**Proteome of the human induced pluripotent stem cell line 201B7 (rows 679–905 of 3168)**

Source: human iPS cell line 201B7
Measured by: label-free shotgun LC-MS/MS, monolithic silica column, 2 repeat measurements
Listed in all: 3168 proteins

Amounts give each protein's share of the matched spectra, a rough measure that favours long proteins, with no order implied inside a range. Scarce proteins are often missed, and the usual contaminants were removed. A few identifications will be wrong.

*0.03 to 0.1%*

| gene name | protein id | name |
| --- | --- | --- |
| ACAA2 | P42765 | 3-ketoacyl-CoA thiolase, mitochondrial |
| ACAT1 | P24752 | Acetyl-CoA acetyltransferase, mitochondrial |
| ACO1 | P21399 | Cytoplasmic aconitate hydratase |
| ACSL3 | O95573 | Fatty acid CoA ligase Acsl3 |
| ACTR1A | P61163 | Alpha-centractin |
| ADD1 | P35611 | Alpha-adducin |
| ADH5 | P11766 | Alcohol dehydrogenase class-3 |
| ADSL | P30566 | Adenylosuccinate lyase |
| AGPS | O00116 | Alkyldihydroxyacetonephosphate synthase, peroxisomal |
| AIMP2 | Q13155 | Aminoacyl tRNA synthase complex-interacting multifunctional protein 2 |
| ALDH9A1 | P49189 | 4-trimethylaminobutyraldehyde dehydrogenase |
| AP1G1 | O43747 | AP-1 complex subunit gamma-1 |
| AP3D1 | O14617 | AP-3 complex subunit delta-1 |
| ARCN1 | P48444 | Coatomer subunit delta |
| ARFGEF1 | Q9Y6D6 | Brefeldin A-inhibited guanine nucleotide-exchange protein 1 |
| ARHGAP1 | Q07960 | Rho GTPase-activating protein 1 |
| ARHGEF2 | Q92974 | Rho guanine nucleotide exchange factor 2 |
| ARID3B | Q8IVW6 | AT-rich interactive domain-containing protein 3B |
| ASMTL | O95671 | Probable bifunctional dTTP/UTP pyrophosphatase/methyltransferase protein |
| ATP5F1C | P36542 | ATP synthase F(1) complex subunit gamma, mitochondrial |
| BAG6 | P46379 | Large proline-rich protein BAG6 |
| BASP1 | P80723 | Brain acid soluble protein 1 |
| BCAT1 | P54687 | Branched-chain-amino-acid aminotransferase, cytosolic |
| CACYBP | Q9HB71 | Calcyclin-binding protein |
| CALD1 | Q05682 | Caldesmon |
| CAPNS1 | P04632 | Calpain small subunit 1 |
| CDC73 | Q6P1J9 | Parafibromin |
| CDH1 | P12830 | Cadherin-1 |
| CDK1 | P06493 | Cyclin-dependent kinase 1 |
| CEBPZ | Q03701 | CCAAT/enhancer-binding protein zeta |
| CECR2 | Q9BXF3 | Chromatin remodeling regulator CECR2 |
| CNN2 | Q99439 | Calponin-2 |
| COPZ1 | P61923 | Coatomer subunit zeta-1 |
| COX5A | P20674 | Cytochrome c oxidase subunit 5A, mitochondrial |
| CRYZ | Q08257 | Quinone oxidoreductase |
| CSNK2A2 | P19784 | Casein kinase II subunit alpha' |
| CSTF3 | Q12996 | Cleavage stimulation factor subunit 3 |
| CTPS1 | P17812 | CTP synthase 1 |
| CTPS2 | Q9NRF8 | CTP synthase 2 |
| CTTN | Q14247 | Src substrate cortactin |
| CUL1 | Q13616 | Cullin-1 |
| CUL3 | Q13618 | Cullin-3 |
| DDX19B | Q9UMR2 | ATP-dependent RNA helicase DDX19B |
| DDX47 | Q9H0S4 | Probable ATP-dependent RNA helicase DDX47 |
| DEK | P35659 | Protein DEK |
| DKC1 | O60832 | H/ACA ribonucleoprotein complex subunit DKC1 |
| DLST | P36957 | Dihydrolipoyllysine-residue succinyltransferase component of 2-oxoglutarate dehydrogenase complex, mitochondrial |
| DNAJA1 | P31689 | DnaJ homolog subfamily A member 1 |
| DNAJA2 | O60884 | DnaJ homolog subfamily A member 2 |
| DNAJC10 | Q8IXB1 | DnaJ homolog subfamily C member 10 |
| DNAJC8 | O75937 | DnaJ homolog subfamily C member 8 |
| DSP | P15924 | Desmoplakin |
| ECHS1 | P30084 | Enoyl-CoA hydratase, mitochondrial |
| EEF1B2 | P24534 | Elongation factor 1-beta |
| EEF1E1 | O43324 | Eukaryotic translation elongation factor 1 epsilon-1 |
| EIF2S1 | P05198 | Eukaryotic translation initiation factor 2 subunit 1 |
| EIF2S2 | P20042 | Eukaryotic translation initiation factor 2 subunit 2 |
| EIF3H | O15372 | Eukaryotic translation initiation factor 3 subunit H |
| EIF4A2 | Q14240 | Eukaryotic initiation factor 4A-II |
| EIF6 | P56537 | Eukaryotic translation initiation factor 6 |
| EMC1 | Q8N766 | ER membrane protein complex subunit 1 |
| EPB41L2 | O43491 | Band 4.1-like protein 2 |
| ERLIN2 | O94905 | Erlin-2 |
| ERP44 | Q9BS26 | Endoplasmic reticulum resident protein 44 |
| ESD | P10768 | S-formylglutathione hydrolase |
| FABP5 | Q01469 | Fatty acid-binding protein 5 |
| FBL | P22087 | rRNA 2'-O-methyltransferase fibrillarin |
| FEN1 | P39748 | Flap endonuclease 1 |
| FERMT2 | Q96AC1 | Fermitin family homolog 2 |
| FH | P07954 | Fumarate hydratase, mitochondrial |
| FKBP8 | Q14318 | Peptidyl-prolyl cis-trans isomerase FKBP8 |
| G3BP2 | Q9UN86 | Ras GTPase-activating protein-binding protein 2 |
| GLRX3 | O76003 | Glutaredoxin-3 |
| GLUD1 | P00367 | Glutamate dehydrogenase 1, mitochondrial |
| GPC4 | O75487 | Glypican-4 |
| GPD2 | P43304 | Glycerol-3-phosphate dehydrogenase, mitochondrial |
| GRSF1 | Q12849 | G-rich sequence factor 1 |
| GSN | P06396 | Gelsolin |
| HACD3 | Q9P035 | Very-long-chain (3R)-3-hydroxyacyl-CoA dehydratase 3 |
| HADHB | P55084 | Trifunctional enzyme subunit beta, mitochondrial |
| HARS1 | P12081 | Histidine--tRNA ligase, cytoplasmic |
| HCFC1 | P51610 | Host cell factor 1 |
| HDGF | P51858 | Hepatoma-derived growth factor |
| HDGFL2 | Q7Z4V5 | Hepatoma-derived growth factor-related protein 2 |
| HNRNPH3 | P31942 | Heterogeneous nuclear ribonucleoprotein H3 |
| HPRT1 | P00492 | Hypoxanthine-guanine phosphoribosyltransferase |
| HSD17B12 | Q53GQ0 | Very-long-chain 3-oxoacyl-CoA reductase |
| IGF2BP2 | Q9Y6M1 | Insulin-like growth factor 2 mRNA-binding protein 2 |
| IPO11 | Q9UI26 | Importin-11 |
| KPNA3 | O00505 | Importin subunit alpha-4 |
| LPCAT1 | Q8NF37 | Lysophosphatidylcholine acyltransferase 1 |
| LYPLA1 | O75608 | Acyl-protein thioesterase 1 |
| MAGOH | P61326 | Protein mago nashi homolog |
| MAT2A | P31153 | S-adenosylmethionine synthase isoform type-2 |
| MCTS1 | Q9ULC4 | Malignant T-cell-amplified sequence 1 |
| MFGE8 | Q08431 | Lactadherin |
| MIF | P14174 | Macrophage migration inhibitory factor |
| MMS19 | Q96T76 | MMS19 nucleotide excision repair protein homolog |
| MOGS | Q13724 | Mannosyl-oligosaccharide glucosidase |
| MTHFD1L | Q6UB35 | Monofunctional C1-tetrahydrofolate synthase, mitochondrial |
| NACA | Q13765 | Nascent polypeptide-associated complex subunit alpha |
| NAE1 | Q13564 | NEDD8-activating enzyme E1 regulatory subunit |
| NAP1L4 | Q99733 | Nucleosome assembly protein 1-like 4 |
| NDUFS1 | P28331 | NADH-ubiquinone oxidoreductase 75 kDa subunit, mitochondrial |
| NMT1 | P30419 | Glycylpeptide N-tetradecanoyltransferase 1 |
| NOL11 | Q9H8H0 | Nucleolar protein 11 |
| NOLC1 | Q14978 | Nucleolar and coiled-body phosphoprotein 1 |
| NSDHL | Q15738 | Sterol-4-alpha-carboxylate 3-dehydrogenase, decarboxylating |
| NSUN2 | Q08J23 | RNA cytosine C(5)-methyltransferase NSUN2 |
| NT5DC1 | Q5TFE4 | 5'-nucleotidase domain-containing protein 1 |
| NUP210 | Q8TEM1 | Nuclear pore membrane glycoprotein 210 |
| NUP50 | Q9UKX7 | Nuclear pore complex protein Nup50 |
| OGDH | Q02218 | 2-oxoglutarate dehydrogenase complex component E1 |
| OTUB1 | Q96FW1 | Ubiquitin thioesterase OTUB1 |
| PAFAH1B3 | Q15102 | Platelet-activating factor acetylhydrolase IB subunit alpha1 |
| PAPSS1 | O43252 | Bifunctional 3'-phosphoadenosine 5'-phosphosulfate synthase 1 |
| PCK2 | Q16822 | Phosphoenolpyruvate carboxykinase [GTP], mitochondrial |
| PELP1 | Q8IZL8 | Proline-, glutamic acid- and leucine-rich protein 1 |
| PLIN3 | O60664 | Perilipin-3 |
| PNN | Q9H307 | Pinin |
| POLR2A | P24928 | DNA-directed RNA polymerase II subunit RPB1 |
| POLR2B | P30876 | DNA-directed RNA polymerase II subunit RPB2 |
| POTEI | P0CG38 | POTE ankyrin domain family member I |
| PPP2CA | P67775 | Serine/threonine-protein phosphatase 2A catalytic subunit alpha isoform |
| PRDX3 | P30048 | Thioredoxin-dependent peroxide reductase, mitochondrial |
| PRPF40A | O75400 | Pre-mRNA-processing factor 40 homolog A |
| PRPF6 | O94906 | Pre-mRNA-processing factor 6 |
| PRPSAP2 | O60256 | Phosphoribosyl pyrophosphate synthase-associated protein 2 |
| PSMA3 | P25788 | Proteasome subunit alpha type-3 |
| PSMB2 | P49721 | Proteasome subunit beta type-2 |
| PSMB3 | P49720 | Proteasome subunit beta type-3 |
| PSMB4 | P28070 | Proteasome subunit beta type-4 |
| PSMB5 | P28074 | Proteasome subunit beta type-5 |
| PSMD8 | P48556 | 26S proteasome non-ATPase regulatory subunit 8 |
| PSME1 | Q06323 | Proteasome activator complex subunit 1 |
| PSPC1 | Q8WXF1 | Paraspeckle component 1 |
| RALY | Q9UKM9 | RNA-binding protein Raly |
| RBBP7 | Q16576 | Histone-binding protein RBBP7 |
| RBM8A | Q9Y5S9 | RNA-binding protein 8A |
| RFC4 | P35249 | Replication factor C subunit 4 |
| RPL11 | P62913 | Large ribosomal subunit protein uL5 |
| RPL14 | P50914 | Large ribosomal subunit protein eL14 |
| RPL18A | Q02543 | Large ribosomal subunit protein eL20 |
| RPL21 | P46778 | Large ribosomal subunit protein eL21 |
| RPL22 | P35268 | Large ribosomal subunit protein eL22 |
| RPL24 | P83731 | Large ribosomal subunit protein eL24 |
| RPL28 | P46779 | Large ribosomal subunit protein eL28 |
| RPL30 | P62888 | Large ribosomal subunit protein eL30 |
| RPL31 | P62899 | Large ribosomal subunit protein eL31 |
| RPL32 | P62910 | Large ribosomal subunit protein eL32 |
| RPS13 | P62277 | Small ribosomal subunit protein uS15 |
| RPS19 | P39019 | Small ribosomal subunit protein eS19 |
| RPS20 | P60866 | Small ribosomal subunit protein uS10 |
| RPS23 | P62266 | Small ribosomal subunit protein uS12 |
| RPS24 | P62847 | Small ribosomal subunit protein eS24 |
| RPS25 | P62851 | Small ribosomal subunit protein eS25 |
| RPS26 | P62854 | Small ribosomal subunit protein eS26 |
| S100A11 | P31949 | Protein S100-A11 |
| SART3 | Q15020 | Spliceosome associated factor 3, U4/U6 recycling protein |
| SCFD1 | Q8WVM8 | Sec1 family domain-containing protein 1 |
| SDHA | P31040 | Succinate dehydrogenase [ubiquinone] flavoprotein subunit, mitochondrial |
| SEC23B | Q15437 | Protein transport protein Sec23B |
| SEC31A | O94979 | Protein transport protein Sec31A |
| SEPTIN2 | Q15019 | Septin-2 |
| SIN3A | Q96ST3 | Paired amphipathic helix protein Sin3a |
| SLC16A1 | P53985 | Monocarboxylate transporter 1 |
| SMARCA1 | P28370 | SWI/SNF-related matrix-associated actin-dependent regulator of chromatin subfamily A member 1 |
| SMC4 | Q9NTJ3 | Structural maintenance of chromosomes protein 4 |
| SNRPB | P14678 | Small nuclear ribonucleoprotein-associated proteins B and B' |
| SNX2 | O60749 | Sorting nexin-2 |
| SON | P18583 | Protein SON |
| SRM | P19623 | Spermidine synthase |
| SRSF10 | O75494 | Serine/arginine-rich splicing factor 10 |
| SRSF6 | Q13247 | Serine/arginine-rich splicing factor 6 |
| SRSF9 | Q13242 | Serine/arginine-rich splicing factor 9 |
| ST13P5 | Q8NFI4 | Putative protein FAM10A5 |
| SUGP2 | Q8IX01 | SURP and G-patch domain-containing protein 2 |
| SYNE2 | Q8WXH0 | Nesprin-2 |
| TAGLN | Q01995 | Transgelin |
| TBCD | Q9BTW9 | Tubulin-specific chaperone D |
| TBCE | Q15813 | Tubulin-specific chaperone E |
| TCEA1 | P23193 | Transcription elongation factor A protein 1 |
| TCOF1 | Q13428 | Treacle protein |
| TEX10 | Q9NXF1 | Testis-expressed protein 10 |
| THOC2 | Q8NI27 | THO complex subunit 2 |
| TIMM44 | O43615 | Mitochondrial import inner membrane translocase subunit TIM44 |
| TJP2 | Q9UDY2 | Tight junction protein 2 |
| TNKS1BP1 | Q9C0C2 | 182 kDa tankyrase-1-binding protein |
| TOMM40 | O96008 | Mitochondrial import receptor subunit TOM40 homolog |
| TOMM70 | O94826 | Mitochondrial import receptor subunit TOM70 |
| TPT1 | P13693 | Translationally-controlled tumor protein |
| TRA2B | P62995 | Transformer-2 protein homolog beta |
| TUBB3 | Q13509 | Tubulin beta-3 chain |
| TXN | P10599 | Thioredoxin |
| TXNL1 | O43396 | Thioredoxin-like protein 1 |
| UBE2N | P61088 | Ubiquitin-conjugating enzyme E2 N |
| UBR5 | O95071 | E3 ubiquitin-protein ligase UBR5 |
| USP11 | P51784 | Ubiquitin carboxyl-terminal hydrolase 11 |
| UTP20 | O75691 | Small subunit processome component 20 homolog |
| YARS2 | Q9Y2Z4 | Tyrosine--tRNA ligase, mitochondrial |
| YBX1 | P67809 | Y-box-binding protein 1 |
| YWHAB | P31946 | 14-3-3 protein beta/alpha |
| ZW10 | O43264 | Centromere/kinetochore protein zw10 homolog |

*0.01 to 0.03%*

| gene | accession | description |
| --- | --- | --- |
| ACADVL | P49748 | Very long-chain specific acyl-CoA dehydrogenase, mitochondrial |
| ARPC4 | P59998 | Actin-related protein 2/3 complex subunit 4 |
| BMS1 | Q14692 | Ribosome biogenesis protein BMS1 homolog |
| CARS1 | P49589 | Cysteine--tRNA ligase, cytoplasmic |
| COTL1 | Q14019 | Coactosin-like protein |
| CXADR | P78310 | Coxsackievirus and adenovirus receptor |
| DNM2 | P50570 | Dynamin-2 |
| EIF5 | P55010 | Eukaryotic translation initiation factor 5 |
| EML4 | Q9HC35 | Echinoderm microtubule-associated protein-like 4 |
| EPPK1 | P58107 | Epiplakin |
| G6PD | P11413 | Glucose-6-phosphate 1-dehydrogenase |
| GLOD4 | Q9HC38 | Glyoxalase domain-containing protein 4 |
| KLC1 | Q07866 | Kinesin light chain 1 |
| LAS1L | Q9Y4W2 | Ribosomal biogenesis protein LAS1L |
| NOP2 | P46087 | 28S rRNA (cytosine(4447)-C(5))-methyltransferase |
| NXN | Q6DKJ4 | Nucleoredoxin |
| PPAT | Q06203 | Amidophosphoribosyltransferase |
| PPT1 | P50897 | Palmitoyl-protein thioesterase 1 |
| RPL13 | P26373 | Large ribosomal subunit protein eL13 |
| RPS14 | P62263 | Small ribosomal subunit protein uS11 |
| SNRPE | P62304 | Small nuclear ribonucleoprotein E |
| SRRM1 | Q8IYB3 | Serine/arginine repetitive matrix protein 1 |
| TMX1 | Q9H3N1 | Thioredoxin-related transmembrane protein 1 |
| WDR18 | Q9BV38 | WD repeat-containing protein 18 |